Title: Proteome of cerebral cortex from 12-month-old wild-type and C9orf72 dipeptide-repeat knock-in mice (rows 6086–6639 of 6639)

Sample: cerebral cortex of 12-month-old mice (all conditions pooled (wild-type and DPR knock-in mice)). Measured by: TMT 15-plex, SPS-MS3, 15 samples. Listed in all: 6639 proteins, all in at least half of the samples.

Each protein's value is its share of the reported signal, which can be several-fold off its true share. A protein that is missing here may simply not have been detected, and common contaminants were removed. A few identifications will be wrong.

Rank	Gene name	Share (ppm)	Found in
6086	Prkrip1	2.6	15/15
6087	Arsg	2.6	15/15
6088	Serping1	2.6	15/15
6089	Ints7	2.6	15/15
6090	Q80X32	2.6	15/15
6091	Ralb	2.6	15/15
6092	Cox16	2.6	15/15
6093	Ldlr	2.6	15/15
6094	Garem1	2.6	15/15
6095	Zmym2	2.5	15/15
6096	Nudt19	2.5	15/15
6097	Tmem266	2.5	15/15
6098	Dhcr24	2.5	15/15
6099	Abhd13	2.5	15/15
6100	Togaram1	2.5	15/15
6101	Faxc	2.5	15/15
6102	Tmem198	2.5	15/15
6103	Appbp2	2.5	15/15
6104	Tmem175	2.5	15/15
6105	Mup18/Mup6/Mup17/…	2.5	15/15
6106	Crtc3	2.5	15/15
6107	Anapc4	2.5	15/15
6108	Gtf3c5	2.5	15/15
6109	Ldb1	2.5	15/15
6110	Cdk11b	2.5	15/15
6111	P03987	2.5	15/15
6112	Pik3c2a	2.5	15/15
6113	Scap	2.5	15/15
6114	Vash1	2.5	15/15
6115	Lgals3bp	2.5	15/15
6116	Zng1	2.5	15/15
6117	Eva1a	2.5	15/15
6118	Tmem254	2.5	15/15
6119	Myl9	2.5	15/15
6120	Fetub	2.4	15/15
6121	Slc35g2	2.4	15/15
6122	Ddx39a	2.4	15/15
6123	Mrpl35	2.4	15/15
6124	Ap4e1	2.4	15/15
6125	Tmem50b	2.4	15/15
6126	P01878	2.4	15/15
6127	Hrh1	2.4	15/15
6128	Zfyve21	2.4	15/15
6129	Slc7a3	2.4	15/15
6130	Peg3	2.4	15/15
6131	Cdr2l	2.4	15/15
6132	Matn4	2.4	15/15
6133	Rbm42	2.4	15/15
6134	Aldh1a2	2.4	15/15
6135	Ccdc134	2.4	15/15
6136	Hebp2	2.4	15/15
6137	Zfyve28	2.4	15/15
6138	Plekhm3	2.4	15/15
6139	Rxrb/Rxra	2.4	15/15
6140	Sugp1	2.4	15/15
6141	Pex6	2.4	15/15
6142	Slc5a3	2.4	15/15
6143	Manba	2.4	15/15
6144	Taf2	2.4	15/15
6145	Inpp5e	2.4	15/15
6146	Pak4	2.4	15/15
6147	Ddx56	2.4	15/15
6148	Ift81	2.4	15/15
6149	Ecd	2.4	15/15
6150	Gtf2h4	2.4	15/15
6151	Utp18	2.4	15/15
6152	Stac2	2.4	15/15
6153	Chpt1	2.3	15/15
6154	Slco3a1	2.3	15/15
6155	Ppip5k2	2.3	15/15
6156	Decr2	2.3	15/15
6157	Hddc3	2.3	15/15
6158	Ap4s1	2.3	15/15
6159	Chchd5	2.3	15/15
6160	Papola	2.3	15/15
6161	Maneal	2.3	15/15
6162	Esrra	2.3	15/15
6163	Arap1	2.3	15/15
6164	Znf830	2.3	15/15
6165	Psen1	2.3	15/15
6166	Pold1	2.3	15/15
6167	Tmem200a	2.3	15/15
6168	Grwd1	2.3	15/15
6169	Panx2	2.3	15/15
6170	Atg13	2.3	15/15
6171	Gnl2	2.3	15/15
6172	Bet1l	2.3	15/15
6173	Dalrd3	2.3	15/15
6174	Ints5	2.3	15/15
6175	Smad1/Smad9	2.3	15/15
6176	Il6st	2.3	15/15
6177	Ydjc	2.3	15/15
6178	Rgs19	2.3	15/15
6179	Nek1	2.3	15/15
6180	Nvl	2.3	15/15
6181	Slc5a6	2.3	15/15
6182	Cdk9	2.3	15/15
6183	Tmem209	2.3	15/15
6184	Sun5	2.2	15/15
6185	Vcpkmt	2.2	15/15
6186	Zcchc8	2.2	15/15
6187	Rpia	2.2	15/15
6188	Mocs2	2.2	15/15
6189	Timm21	2.2	15/15
6190	B3galnt1	2.2	15/15
6191	Rpusd3	2.2	15/15
6192	Pan3	2.2	15/15
6193	Sptlc2	2.2	15/15
6194	Rnf146	2.2	15/15
6195	Frs3	2.2	15/15
6196	Ints8	2.2	15/15
6197	Klhdc3	2.2	15/15
6198	Sergef	2.2	15/15
6199	Chd8	2.2	15/15
6200	Polr1c	2.2	15/15
6201	Rpa2	2.2	15/15
6202	Xkr6	2.2	15/15
6203	Phactr4	2.2	15/15
6204	Col18a1	2.2	15/15
6205	Cdk19	2.2	15/15
6206	Vav3	2.2	15/15
6207	Srgap1	2.2	15/15
6208	Dhps	2.2	15/15
6209	Fbxo10	2.2	15/15
6210	Thap11	2.2	15/15
6211	Mnat1	2.2	15/15
6212	Sec22a	2.1	15/15
6213	Tmem165	2.1	15/15
6214	Ptpdc1	2.1	15/15
6215	Wdr6	2.1	15/15
6216	Eif4enif1	2.1	15/15
6217	C2cd2	2.1	15/15
6218	Parn	2.1	15/15
6219	Dnah2	2.1	15/15
6220	Lrp4	2.1	15/15
6221	Mtmr14	2.1	15/15
6222	Rnaset2b/Rnaset2a	2.1	15/15
6223	Mbl2	2.1	15/15
6224	Leo1	2.1	15/15
6225	Prkd3/Prkd2/Prkd1	2.1	15/15
6226	Tdg	2.1	15/15
6227	Slc41a3	2.1	15/15
6228	Ift56/Pbxip1	2.1	15/15
6229	Atp11c	2.1	15/15
6230	Asxl3	2.1	15/15
6231	Brd8	2	15/15
6232	Nudt8	2	15/15
6233	Antkmt	2	15/15
6234	Ace2	2	15/15
6235	Ccser1	2	15/15
6236	Rc3h1	2	15/15
6237	Atraid	2	15/15
6238	Cdc123	2	15/15
6239	Atxn1l	2	15/15
6240	Mapk4/Mapk6	2	15/15
6241	Klkb1	2	15/15
6242	Flcn	2	15/15
6243	Rsrc1	2	15/15
6244	Cep76	2	15/15
6245	Slc27a2	2	15/15
6246	Cacfd1	2	15/15
6247	Cdk13	2	15/15
6248	Samd10	2	15/15
6249	Mcmbp	2	15/15
6250	Dcun1d5	2	15/15
6251	Mettl14	2	15/15
6252	Ccn2	2	15/15
6253	Higd1a	2	15/15
6254	Pomk	2	15/15
6255	Rnaseh2a	1.9	15/15
6256	Nop14	1.9	15/15
6257	Gatc	1.9	15/15
6258	Spen	1.9	15/15
6259	Efemp1	1.9	15/15
6260	Mfsd1	1.9	15/15
6261	Dpagt1	1.9	15/15
6262	Rbfa	1.9	15/15
6263	Rap2c	1.9	15/15
6264	Rbm33	1.9	15/15
6265	Slc30a10	1.9	15/15
6266	Rc3h2	1.9	15/15
6267	Tprn	1.9	15/15
6268	Ankrd27	1.9	15/15
6269	Galm	1.9	15/15
6270	Mms22l	1.9	15/15
6271	Suco	1.9	15/15
6272	Fmo5	1.9	15/15
6273	Sgf29	1.9	15/15
6274	Rspry1	1.9	15/15
6275	Surf6	1.9	15/15
6276	Palld/Mypn	1.9	15/15
6277	Bbs1	1.9	15/15
6278	Med1	1.9	15/15
6279	Kctd13	1.9	15/15
6280	Pdcd4	1.9	15/15
6281	Cspp1	1.9	15/15
6282	Khnyn	1.9	15/15
6283	Fam135b	1.8	15/15
6284	Tafa2	1.8	15/15
6285	Urm1	1.8	15/15
6286	H2-Q10	1.8	15/15
6287	Gtpbp3	1.8	15/15
6288	Cd2bp2	1.8	15/15
6289	Xrcc6	1.8	15/15
6290	Btbd9	1.8	15/15
6291	Kctd10	1.8	15/15
6292	Rwdd4	1.8	15/15
6293	Atp23	1.8	15/15
6294	Tasor2	1.8	15/15
6295	Tmem186	1.8	15/15
6296	Pctp	1.8	15/15
6297	Asb6	1.8	15/15
6298	Entpd6	1.8	15/15
6299	Pnpla7	1.8	15/15
6300	Shb	1.8	15/15
6301	Selenop	1.8	15/15
6302	Mcoln1	1.8	15/15
6303	Chka	1.8	15/15
6304	Ift52	1.8	15/15
6305	Neurl4	1.8	15/15
6306	Nob1	1.8	15/15
6307	Ints10	1.8	15/15
6308	Tspan14	1.8	15/15
6309	Pofut1	1.8	15/15
6310	Sfswap	1.7	15/15
6311	N4bp3	1.7	15/15
6312	Esam	1.7	15/15
6313	Zmym4	1.7	15/15
6314	Utp4	1.7	15/15
6315	Zmat3	1.7	15/15
6316	Ints6	1.7	15/15
6317	Itgb5	1.7	15/15
6318	Ints2	1.7	15/15
6319	Dyrk1b	1.7	15/15
6320	Inip	1.7	15/15
6321	Pank3	1.7	15/15
6322	Atn1	1.7	15/15
6323	Brd9	1.7	15/15
6324	Atp7a	1.7	15/15
6325	Vwa1	1.7	15/15
6326	Fmn1	1.7	15/15
6327	Trabd	1.7	15/15
6328	Fam114a1	1.7	15/15
6329	Paqr9	1.7	15/15
6330	Hgh1	1.7	15/15
6331	Dok6	1.7	15/15
6332	Bfar	1.7	15/15
6333	Phf21a	1.7	15/15
6334	Ndufaf8	1.7	15/15
6335	Dnah3	1.7	15/15
6336	Abhd5	1.7	15/15
6337	Jpt2	1.7	15/15
6338	Myo7b	1.7	15/15
6339	Slit3	1.6	15/15
6340	Usp22	1.6	15/15
6341	Ppfibp1	1.6	15/15
6342	Eml6	1.6	15/15
6343	Ppp1r14c	1.6	15/15
6344	Slc12a4	1.6	15/15
6345	Mrps14	1.6	15/15
6346	Xpo4	1.6	15/15
6347	B9d1	1.6	15/15
6348	Ptcd1	1.6	15/15
6349	Tmem135	1.6	15/15
6350	Alk	1.6	15/15
6351	Znf385b	1.6	15/15
6352	Mme	1.6	15/15
6353	Sh3yl1	1.6	15/15
6354	Fmo2	1.6	15/15
6355	Camk2n2	1.6	15/15
6356	Stk11ip	1.6	15/15
6357	Ttc14	1.6	15/15
6358	Mrc1	1.6	15/15
6359	Trim65	1.6	15/15
6360	Ssx2ip	1.6	15/15
6361	Gtpbp8	1.6	15/15
6362	Map3k9	1.6	15/15
6363	Glrb	1.6	15/15
6364	Jund	1.6	15/15
6365	Sox2/Sox15/Sox14/…	1.6	15/15
6366	Plek	1.6	15/15
6367	Pnma8a	1.6	15/15
6368	Pusl1	1.6	15/15
6369	Rnf115	1.6	15/15
6370	Dnajc30	1.6	15/15
6371	Ttbk2	1.6	15/15
6372	Arhgef25	1.6	15/15
6373	Tbc1d25	1.5	15/15
6374	Dnajc17	1.5	15/15
6375	Rusc2	1.5	15/15
6376	Degs1	1.5	15/15
6377	Adipor1	1.5	15/15
6378	Cyp7b1	1.5	15/15
6379	Aifm2	1.5	15/15
6380	Zbtb18	1.5	15/15
6381	Gpat4/Gpat3	1.5	15/15
6382	Ttll7	1.5	15/15
6383	Kank3	1.5	15/15
6384	Lrch1	1.5	15/15
6385	Prr12	1.5	15/15
6386	Kti12	1.5	15/15
6387	Amn1	1.5	15/15
6388	Ptrh1	1.5	15/15
6389	Psmb10	1.5	15/15
6390	Unc45a	1.5	15/15
6391	Srrm3	1.5	15/15
6392	Med8	1.5	15/15
6393	Nipbl	1.5	15/15
6394	Hopx	1.5	15/15
6395	Tor1aip2	1.5	15/15
6396	Caap1	1.5	15/15
6397	Usp48	1.4	15/15
6398	Lrch3	1.4	15/15
6399	Slc6a5	1.4	15/15
6400	Acvr1	1.4	15/15
6401	Rit1	1.4	15/15
6402	Hif1an	1.4	15/15
6403	Nsd3	1.4	15/15
6404	Slc39a7	1.4	15/15
6405	Atg14	1.4	15/15
6406	Cfap210	1.4	15/15
6407	Pgghg	1.4	15/15
6408	Ankrd13a	1.4	15/15
6409	Lamb1	1.4	15/15
6410	Med25	1.4	15/15
6411	Xrcc5	1.4	15/15
6412	Stx3	1.4	15/15
6413	Kcnv1	1.4	15/15
6414	Srd5a3	1.4	15/15
6415	Phc3	1.4	15/15
6416	Ctdnep1	1.4	15/15
6417	Samd4a	1.4	15/15
6418	Znf787	1.4	15/15
6419	Palm3	1.4	15/15
6420	Brd7	1.4	15/15
6421	P4htm	1.4	15/15
6422	Atg101	1.4	15/15
6423	Radil	1.4	15/15
6424	Dennd6a	1.4	15/15
6425	Usp45	1.4	15/15
6426	Nrsn1	1.4	15/15
6427	Lratd1	1.3	15/15
6428	Eid2	1.3	15/15
6429	Taf6	1.3	15/15
6430	Gpn1	1.3	15/15
6431	Qpctl	1.3	15/15
6432	Smad3	1.3	15/15
6433	Wdr43	1.3	15/15
6434	Ppp1r14b	1.3	15/15
6435	Hspb8	1.3	15/15
6436	Def8	1.3	15/15
6437	Cd38	1.3	15/15
6438	Rasip1	1.3	15/15
6439	Atp6v0a2	1.3	15/15
6440	Ece1	1.3	15/15
6441	Flnc	1.3	15/15
6442	Qsox2	1.3	15/15
6443	Trim37	1.3	15/15
6444	Gpatch8	1.3	15/15
6445	Jchain	1.3	15/15
6446	Tmem120b	1.3	15/15
6447	Brd2	1.3	15/15
6448	Anapc16	1.3	15/15
6449	Sobp	1.3	15/15
6450	Ifngr1	1.3	15/15
6451	Golt1b	1.3	15/15
6452	Tor2a	1.3	15/15
6453	P0C913	1.3	15/15
6454	Gstt2	1.2	15/15
6455	Dmac2	1.2	15/15
6456	Samd12	1.2	15/15
6457	Iap	1.2	15/15
6458	Apoc3	1.2	15/15
6459	Ankrd11	1.2	15/15
6460	Grid2ip	1.2	15/15
6461	Tnrc6c	1.2	15/15
6462	Yipf3	1.2	15/15
6463	Rchy1	1.2	15/15
6464	Nfkb1	1.2	15/15
6465	Tm2d2	1.2	15/15
6466	Slc38a2	1.2	15/15
6467	Frmd6	1.2	15/15
6468	Smn1	1.2	15/15
6469	Tyw3	1.2	15/15
6470	Nes	1.2	15/15
6471	Manea	1.2	15/15
6472	Klhdc9	1.2	15/15
6473	Fbxo45	1.2	15/15
6474	Fam210b	1.1	15/15
6475	Nudt4	1.1	15/15
6476	Nde1	1.1	15/15
6477	Arhgef40	1.1	15/15
6478	Birc2	1.1	15/15
6479	Plod3	1.1	15/15
6480	Ccdc120	1.1	15/15
6481	Dennd4c	1.1	15/15
6482	Sytl5	1.1	15/15
6483	Mis18bp1	1.1	15/15
6484	Pphln1	1.1	15/15
6485	Abcb6	1.1	15/15
6486	Brix1	1.1	15/15
6487	Apob	1.1	15/15
6488	Mbd2	1.1	15/15
6489	Pcdh8	1.1	15/15
6490	Tmem120a	1.1	15/15
6491	Morf4l2	1.1	15/15
6492	Slx9	1.1	15/15
6493	Klhl2	1.1	15/15
6494	Bad	1.1	15/15
6495	Dicer1	1.1	15/15
6496	Lypd6	1.1	15/15
6497	Hs6st1	1.1	15/15
6498	Col25a1	1.1	15/15
6499	Rhobtb2	1.1	15/15
6500	Wdtc1	1	15/15
6501	S100a5	1	15/15
6502	Alg14	1	15/15
6503	Exph5	1	15/15
6504	Entpd4	1	15/15
6505	Plekhd1	1	15/15
6506	Pde7a	1	15/15
6507	Klf13	1	15/15
6508	Cwc22	1	15/15
6509	Dusp22	1	15/15
6510	Q80WR5	1	15/15
6511	Ccnk	1	15/15
6512	Masp1	0.99	15/15
6513	Cpn2	0.99	15/15
6514	Pold2	0.99	15/15
6515	Ripor2	0.99	15/15
6516	Aff4	0.98	15/15
6517	Rhpn2	0.98	15/15
6518	Cgnl1	0.98	15/15
6519	Cry2	0.98	15/15
6520	Dph7	0.97	15/15
6521	Spats2l	0.97	15/15
6522	Mrpl42	0.96	15/15
6523	Znf532	0.95	15/15
6524	Ivns1abp	0.95	15/15
6525	Casd1	0.95	15/15
6526	Uhrf2	0.95	15/15
6527	Prkcz	0.95	15/15
6528	Mid1ip1	0.94	15/15
6529	Bbs5	0.93	15/15
6530	Tada3	0.93	15/15
6531	G6pc3	0.93	15/15
6532	Mindy3	0.92	15/15
6533	Pcdha4	0.91	15/15
6534	Ero1b	0.91	15/15
6535	Il1rapl2	0.9	15/15
6536	Pum3	0.9	15/15
6537	Amd1/Amd2	0.89	15/15
6538	Htr2a	0.89	15/15
6539	Map3k2	0.89	15/15
6540	Lrrc58	0.89	15/15
6541	Tmem223	0.89	15/15
6542	Fbln5	0.88	15/15
6543	Men1	0.88	15/15
6544	Camk1g	0.87	15/15
6545	Chchd7	0.87	15/15
6546	Nudt7	0.87	15/15
6547	Ercc2	0.86	15/15
6548	Kxd1	0.86	15/15
6549	Lrrc41	0.86	15/15
6550	Sh2b2	0.86	15/15
6551	Krit1	0.84	15/15
6552	Plpp4	0.84	15/15
6553	Nos3	0.84	15/15
6554	Farp2	0.84	15/15
6555	Casc3	0.84	15/15
6556	Ambra1	0.83	15/15
6557	Helz	0.83	15/15
6558	Gpam	0.83	15/15
6559	Slc30a7	0.82	15/15
6560	Gorasp1	0.81	15/15
6561	Dcaf12l1	0.79	15/15
6562	Cyb5r4	0.79	15/15
6563	Tlcd3b	0.79	15/15
6564	Nsun4	0.78	15/15
6565	Nudt14	0.78	15/15
6566	Tada1	0.77	15/15
6567	Ocln	0.77	15/15
6568	Sntg1	0.76	15/15
6569	Srxn1	0.75	15/15
6570	Lancl3	0.74	15/15
6571	Mtfmt	0.74	15/15
6572	Dis3l	0.74	15/15
6573	Nwd1	0.73	15/15
6574	Limd1/Wtip/Ajuba	0.72	15/15
6575	Ttc4	0.72	15/15
6576	Trim44	0.72	15/15
6577	Cfap97	0.7	15/15
6578	Abcc5	0.69	15/15
6579	Ddx28	0.69	15/15
6580	Dnajc14	0.69	15/15
6581	Lmln	0.69	15/15
6582	Rab43	0.67	15/15
6583	Igfbp7	0.66	15/15
6584	Ctu1	0.65	15/15
6585	Morc3	0.65	15/15
6586	Parp12	0.65	15/15
6587	Smarcd3	0.63	15/15
6588	Nxn	0.62	15/15
6589	Cemip2	0.62	15/15
6590	Klhl42	0.62	15/15
6591	Ssh1/Nin	0.61	15/15
6592	Ormdl3	0.61	15/15
6593	Q6PIU9	0.61	15/15
6594	Vma12	0.6	15/15
6595	Junb	0.6	15/15
6596	Tbc1d9	0.59	15/15
6597	Plat	0.59	15/15
6598	Fam174a	0.58	15/15
6599	Triqk	0.58	15/15
6600	Itih5	0.58	15/15
6601	Rcbtb2	0.57	15/15
6602	Npr2	0.57	15/15
6603	Cbfa2t2/Cbfa2t3/Runx1t1	0.57	15/15
6604	Vwc2	0.57	15/15
6605	Lrrc15	0.55	15/15
6606	Znf800	0.54	15/15
6607	Mphosph8	0.53	15/15
6608	Edrf1	0.49	15/15
6609	Amotl1	0.46	15/15
6610	B4galt3	0.45	15/15
6611	Q8BGC1	0.44	15/15
6612	Whrn	0.44	15/15
6613	Tmem63a	0.44	15/15
6614	Qtrt2	0.43	15/15
6615	Zranb1	0.43	15/15
6616	Kmt2a	0.42	15/15
6617	Nsd2	0.42	15/15
6618	B3gat1	0.42	15/15
6619	Aspm	0.41	14/15
6620	Wtap	0.41	15/15
6621	Coq10b	0.39	15/15
6622	Sesn3/Sesn2	0.39	15/15
6623	Arhgef33	0.37	14/15
6624	Cmtm3	0.36	15/15
6625	Kcns2	0.36	15/15
6626	Tprkb	0.35	15/15
6627	Fkrp	0.33	15/15
6628	Reln	0.32	15/15
6629	Enox1/Enox2	0.31	15/15
6630	Rnf187	0.3	15/15
6631	Wdfy1	0.29	15/15
6632	Rhbdf1	0.29	15/15
6633	Scn3a	0.28	15/15
6634	Morf4l1	0.27	15/15
6635	Cacna1h	0.26	15/15
6636	Rfx3	0.22	15/15
6637	Ift70b/Ift70a1/Ift70a2	0.21	15/15
6638	Notch1	0.13	15/15
6639	Rem1	0.06	11/15